Rattus norvegicus Psmd4 26S proteasome non-ATPase regulatory subunit 4

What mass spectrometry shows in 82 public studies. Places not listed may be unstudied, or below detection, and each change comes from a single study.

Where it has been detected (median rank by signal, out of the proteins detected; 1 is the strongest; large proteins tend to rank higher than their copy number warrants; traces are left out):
- heart primordium [no. 620 of 7200 (1 study)]
- primitive heart tube [no. 690 of 7100 (1 study)]
- kidney tubules [no. 630 of 5900 (1 study)]
- PC12 cells [no. 520 of 3700 (2 studies, 460 to 590)]
- thymus [no. 540 of 3800 (1 study)]
- INS-1E cells [no. 740 of 6300 (2 studies, 700 to 790)]
- cardiomyocytes [no. 620 of 4000 (3 studies, 440 to 700)]
- INS-1 cells [no. 700 of 5000 (1 study)]
- NR8383 cells [no. 780 of 6000 (1 study)]
- astrocytes [no. 650 of 3700 (1 study)]
- glomerulus [no. 860 of 6200 (1 study)]
- right atrium [no. 830 of 5700 (1 study)]
- left atrium [no. 840 of 5600 (1 study)]
- cortical neurons [no. 680 of 3300 (2 studies, 660 to 700)]
- cerebellum molecular layer [no. 870 of 5100 (1 study)]
- frontal cortex [no. 1000 of 5800 (2 studies, 710 to 1300)]
- atrial cardiomyocytes [no. 880 of 4400 (1 study)]
- primary hepatocytes [no. 620 of 2200 (1 study)]
- left ventricle [no. 1000 of 5400 (1 study)]
- cerebellar white matter [no. 950 of 4900 (1 study)]
- testis [no. 900 of 4400 (2 studies, 890 to 910)]
- cultured neuronal cells [no. 1100 of 6300 (1 study)]
- right ventricle [no. 1000 of 5300 (1 study)]
- visual cortex [no. 660 of 1900 (1 study)]
- spinal cord [no. 1200 of 6700 (2 studies, 240 to 2200)]
- neurointermediate lobe of pituitary [no. 1300 of 7400 (2 studies, 1100 to 1500)]
- lung [no. 1400 of 7600 (2 studies, 1300 to 1400)]
- prostate [no. 980 of 3900 (1 study)]
- medial amygdala [no. 1100 of 4500 (1 study)]
- cardiac fibroblasts [no. 860 of 2800 (1 study)]
- bone marrow mesenchymal stromal cells [no. 1400 of 7300 (1 study)]
- liver [no. 1000 of 3500 (7 studies, 460 to 2100)]
- trigeminal ganglion [no. 1200 of 4800 (1 study)]
- RCS cells [no. 1000 of 3400 (1 study)]
- heart [no. 1100 of 4200 (7 studies, 510 to 1700)]
- cardiomyocyte-neuron co-culture [no. 880 of 2500 (1 study)]
- skeletal muscle [no. 1100 of 3400 (1 study)]
- medial prefrontal cortex [no. 1200 of 4500 (1 study)]
- kidney [no. 1400 of 5100 (3 studies, 1200 to 1800)]
- blood [no. 710 of 1400 (1 study)]
- heart left ventricle [no. 1100 of 3100 (2 studies, 1000 to 1200)]
- liver microtissues [no. 600 of 880 (1 study)]
- spinal dorsal horn [no. 850 of 1700 (1 study)]
- oligodendrocyte precursor cells [no. 1200 of 3400 (1 study)]
- submandibular gland [no. 1500 of 4700 (1 study)]
- hippocampus [no. 1400 of 4400 (9 studies, middle half 1100 to 1500)]
- nucleus accumbens [no. 1700 of 5900 (2 studies)]
- brain [no. 1300 of 3300 (5 studies, 800 to 2300)]
- ependymal cells [no. 790 of 1100 (1 study)]
- R28 cells [no. 1600 of 4200 (1 study)]
- neocortex [no. 1400 of 3300 (1 study)]
- colon [no. 1100 of 1800 (1 study)]
- ovary [no. 1500 of 2400 (1 study)]

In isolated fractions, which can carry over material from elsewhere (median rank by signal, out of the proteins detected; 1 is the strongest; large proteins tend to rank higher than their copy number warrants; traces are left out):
- INS-1E cells, cytoplasm [no. 420 of 6800 (1 study)]
- liver, microsomes [no. 760 of 5400 (1 study)]
- brain, synaptic vesicles [no. 710 of 3200 (1 study)]
- INS-1E cells, membranes [no. 1500 of 9300 (1 study)]
- hippocampus, synaptoneurosomes [no. 1000 of 3800 (1 study)]
- frontal cortex, synaptosomes [no. 1700 of 6700 (1 study)]

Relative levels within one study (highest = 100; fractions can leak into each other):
- fractions of INS-1E cells: cytoplasm 100, whole 34, membranes 15, nucleus 5

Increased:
- 3 days of differentiation vs undifferentiated myoblasts — membrane-enriched fraction of rat L6 myoblast cell line differentiated into myotubes — 1.4x (n=3)
- 7-day myotubes vs undifferentiated myoblasts — membrane-enriched fraction of rat L6 myoblast cell line differentiated into myotubes — 1.9x (n=3)

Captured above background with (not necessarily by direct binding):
- Lys63-ubiquitin pull-down vs control pull-down — pull-downs from primary rat cortical neuron cultures — quantified only in K63 ubiquitin (n=3)
- PDE3A1-mCherry pull-down vs mCherry alone — RFP-Trap pull-downs from neonatal rat ventricular myocytes — quantified only in PDE3A1 bait (n=3)

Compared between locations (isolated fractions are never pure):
- cytoplasm vs total lysate — Rattus norvegicus INS-1E cells — 2.1x higher (n=3)
- membrane fraction vs total lysate — Rattus norvegicus INS-1E cells — 2.8x lower (n=3)
- nucleus vs total lysate — Rattus norvegicus INS-1E cells — 7.2x lower (n=3)
- tubules vs glomeruli, after ex vivo perifusion — Rattus norvegicus — 2.3x higher (n=3)
- testis vs kidney — Rattus norvegicus — 1.5x higher (n=4)

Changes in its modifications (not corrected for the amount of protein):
- S269 phosphorylation (O88321): aripiprazole vs untreated — differentiated rat L6 myotubes — quantified only in aripiprazole (n=4)
- T250 phosphorylation (Q9ESH1): myocardial hypertrophy and fibrosis model vs control — rat cardiac cells in an in vitro model of myocardial hypertrophy and fibrosis — 1.7x lower (n=3)